# SRM1 Guanine nucleotide exchange factor SRM1, Saccharomyces cerevisiae

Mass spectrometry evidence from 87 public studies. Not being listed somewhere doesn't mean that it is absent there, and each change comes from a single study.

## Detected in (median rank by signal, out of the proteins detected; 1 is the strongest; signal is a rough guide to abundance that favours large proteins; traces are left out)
  cultured cells: no. 890 of 3200 (76 studies, middle half 740 to 1100)
  meiotic cells: no. 910 of 2600 (1 study)
  colonies: no. 1300 of 2500 (1 study)

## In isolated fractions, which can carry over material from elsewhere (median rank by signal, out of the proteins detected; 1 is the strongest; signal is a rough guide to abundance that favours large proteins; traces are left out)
  cultured cells, chromatin: no. 290 of 4300 (2 studies, 260 to 310)
  cultured cells, nucleus: no. 300 of 3400 (2 studies, 96 to 500)
  cultured cells, 78,000 g pellet: no. 420 of 2800 (1 study)
  cultured cells, 24,000 g pellet: no. 630 of 3400 (1 study)
  cultured cells, mitochondria: no. 630 of 3000 (1 study)
  cultured cells, 3,000 g pellet: no. 800 of 3900 (1 study)
  cultured cells, 1,000 g pellet: no. 860 of 3900 (1 study)
  cultured cells, 12,000 g pellet: no. 840 of 3600 (1 study)
  cultured cells, soluble fraction: no. 760 of 2700 (2 studies, 750 to 780)
  cultured cells, 6,000 g pellet: no. 960 of 4000 (1 study)

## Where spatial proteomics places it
  nucleus: yeast cells

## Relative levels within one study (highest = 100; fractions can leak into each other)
  fractions of cultured cells: whole 100, crude membranes 74, carbonate-washed membranes 8, ER membranes, Rtn1 immunoisolation 8
  fractions of cultured cells: 78,000 g pellet 100, 3,000 g pellet 94, 1,000 g pellet 75, 24,000 g pellet 71, down to cytosol 33

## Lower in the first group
  tunicamycin (4 h) vs untreated [wild-type Saccharomyces cerevisiae cells grown in SCD medium]: 1.5x (n=4)
  nitrogen limitation (C/N 30) vs carbon limitation [Saccharomyces cerevisiae chemostat cultures at dilution rate 0.2 per hour]: 1.7x (n=2)
  nitrogen limitation (C/N 50) vs carbon limitation [Saccharomyces cerevisiae chemostat cultures at dilution rate 0.2 per hour]: 1.8x (n=2)
  Zeocin vs untreated, in wild-type cells [chromatin fraction of alpha-factor G1-arrested Saccharomyces cerevisiae cells]: 3.6x (n=3)
  42 °C for 60 min vs 25 °C, Hsf1-depleted Msn2/4-deleted cells [Saccharomyces cerevisiae cells]: 1.9x (n=3)
  ethanol vs glucose as carbon source, wild type [Saccharomyces cerevisiae cells]: 2.9x (n=4)

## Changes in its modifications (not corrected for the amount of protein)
  S135 phosphorylation (P21827): nitrogen starvation vs exponential growth, wild type [Saccharomyces cerevisiae wild-type cells grown in synthetic dextrose complete medium]: 4.5x lower (n=6)
  S136 phosphorylation (P21827): nitrogen starvation vs exponential growth, wild type [Saccharomyces cerevisiae wild-type cells grown in synthetic dextrose complete medium]: 6.1x lower (n=6)
  S136 phosphorylation (P21827): starvation vs exponential growth [Saccharomyces cerevisiae BY4741 cells]: 1.8x lower (n=2)